## MKS1, Negative regulator of RAS-cAMP pathway in Saccharomyces cerevisiae

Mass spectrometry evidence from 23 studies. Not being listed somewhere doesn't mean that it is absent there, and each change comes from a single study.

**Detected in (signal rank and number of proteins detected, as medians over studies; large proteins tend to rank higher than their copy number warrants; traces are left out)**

- cultured cells  no. 2400 of 4000 (18 studies, middle half 2200 to 2500)

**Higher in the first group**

- spe1 deletion vs wild type, both under 6 h nitrogen starvation — Saccharomyces cerevisiae BY4741 yeast cells — 1.6x (n=4)
- PAN3 deletion vs wild type — Saccharomyces cerevisiae cells — 1.6x (n=4)

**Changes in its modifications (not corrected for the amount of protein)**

- S129 phosphorylation (P34072): nitrogen starvation vs exponential growth, wild type — Saccharomyces cerevisiae wild-type cells grown in synthetic dextrose complete medium — 2.1x higher (n=6)
- S140 phosphorylation (P34072): nitrogen starvation vs exponential growth, wild type — Saccharomyces cerevisiae wild-type cells grown in synthetic dextrose complete medium — 3.4x higher (n=6)
- S146 phosphorylation (P34072): rapamycin for 1 h vs untreated, in npr1 deletion cells — Saccharomyces cerevisiae cells grown in synthetic dextrose complete medium — 7.8x lower (n=3)
- S146 phosphorylation (P34072): nitrogen starvation vs exponential growth, wild type — Saccharomyces cerevisiae wild-type cells grown in synthetic dextrose complete medium — 2.5x higher (n=6)
- S162 phosphorylation (P34072): nitrogen starvation vs exponential growth, wild type — Saccharomyces cerevisiae wild-type cells grown in synthetic dextrose complete medium — 3.1x higher (n=6)
- S167 phosphorylation (P34072): starvation vs exponential growth — Saccharomyces cerevisiae BY4741 cells — 2.5x higher (n=2)
- S217 phosphorylation (P34072): nitrogen starvation vs exponential growth, wild type — Saccharomyces cerevisiae wild-type cells grown in synthetic dextrose complete medium — 1.8x higher (n=6)
- S217 phosphorylation (P34072): starvation vs exponential growth — Saccharomyces cerevisiae BY4741 cells — 12x lower (n=2)
- S239 phosphorylation (P34072): rim15 deletion vs wild type, both treated with rapamycin for 1 h — Saccharomyces cerevisiae cells grown in synthetic dextrose complete medium — 1.9x higher (n=3)
- S239 phosphorylation (P34072): rapamycin for 1 h vs untreated, in npr1 deletion cells — Saccharomyces cerevisiae cells grown in synthetic dextrose complete medium — 1.6x higher (n=3)
- S239 phosphorylation (P34072): starvation vs exponential growth — Saccharomyces cerevisiae BY4741 cells — 18x lower (n=2)
- S247 phosphorylation (P34072): rapamycin for 1 h vs untreated, in npr1 deletion cells — Saccharomyces cerevisiae cells grown in synthetic dextrose complete medium — 4.6x lower (n=3)
- S251 phosphorylation (P34072): rapamycin for 1 h vs untreated, in npr1 deletion cells — Saccharomyces cerevisiae cells grown in synthetic dextrose complete medium — 5.1x lower (n=3)
- S264 phosphorylation (P34072): 8 days of starvation vs exponential growth, both untreated — Saccharomyces cerevisiae cells grown in SD medium — 3.3x lower (n=3)
- S264 phosphorylation (P34072): starvation vs exponential growth — Saccharomyces cerevisiae BY4741 cells — 4.7x lower (n=2)
- S274 phosphorylation (P34072): rapamycin for 1 h vs untreated, in npr1 deletion cells — Saccharomyces cerevisiae cells grown in synthetic dextrose complete medium — 17x lower (n=3)
- S274 phosphorylation (P34072): nitrogen starvation vs exponential growth, wild type — Saccharomyces cerevisiae wild-type cells grown in synthetic dextrose complete medium — 1.6x higher (n=6)
- S276 phosphorylation (P34072): rapamycin for 1 h vs untreated, in npr1 deletion cells — Saccharomyces cerevisiae cells grown in synthetic dextrose complete medium — 2x lower (n=3)
- S276 phosphorylation (P34072): nitrogen starvation vs exponential growth, wild type — Saccharomyces cerevisiae wild-type cells grown in synthetic dextrose complete medium — 3.4x higher (n=6)
- S353 phosphorylation (P34072): nitrogen starvation vs exponential growth, wild type — Saccharomyces cerevisiae wild-type cells grown in synthetic dextrose complete medium — 2.3x lower (n=6)
- S429 phosphorylation (P34072): rapamycin for 1 h vs untreated, in npr1 deletion cells — Saccharomyces cerevisiae cells grown in synthetic dextrose complete medium — 5.2x lower (n=3)
- S442 phosphorylation (P34072): starvation vs exponential growth — Saccharomyces cerevisiae BY4741 cells — 7.6x lower (n=2)
- S507 phosphorylation (P34072): rapamycin for 1 h vs untreated, in npr1 deletion cells — Saccharomyces cerevisiae cells grown in synthetic dextrose complete medium — 3.3x lower (n=3)
- S507 phosphorylation (P34072): nitrogen starvation vs exponential growth, wild type — Saccharomyces cerevisiae wild-type cells grown in synthetic dextrose complete medium — 2x lower (n=6)
- S518 phosphorylation (P34072): rapamycin for 1 h vs untreated, in npr1 deletion cells — Saccharomyces cerevisiae cells grown in synthetic dextrose complete medium — 1.6x lower (n=3)
- S518 phosphorylation (P34072): 8 days of starvation vs exponential growth, both untreated — Saccharomyces cerevisiae cells grown in SD medium — quantified only in exponential untreated (n=3)
- S548 phosphorylation (P34072): nitrogen starvation vs exponential growth, wild type — Saccharomyces cerevisiae wild-type cells grown in synthetic dextrose complete medium — 2.3x lower (n=6)
- S554 phosphorylation (P34072): nitrogen starvation vs exponential growth, wild type — Saccharomyces cerevisiae wild-type cells grown in synthetic dextrose complete medium — 1.6x higher (n=6)
- S558 phosphorylation (P34072): rapamycin for 1 h vs untreated, in npr1 deletion cells — Saccharomyces cerevisiae cells grown in synthetic dextrose complete medium — 2x lower (n=3)
- S558 phosphorylation (P34072): nitrogen starvation vs exponential growth, wild type — Saccharomyces cerevisiae wild-type cells grown in synthetic dextrose complete medium — 1.8x higher (n=6)
- T128 phosphorylation (P34072): nitrogen starvation vs exponential growth, wild type — Saccharomyces cerevisiae wild-type cells grown in synthetic dextrose complete medium — 2x higher (n=6)
- T509 phosphorylation (P34072): nitrogen starvation vs exponential growth, wild type — Saccharomyces cerevisiae wild-type cells grown in synthetic dextrose complete medium — 1.8x lower (n=6)
- T546 phosphorylation (P34072): nitrogen starvation vs exponential growth, wild type — Saccharomyces cerevisiae wild-type cells grown in synthetic dextrose complete medium — 2x higher (n=6)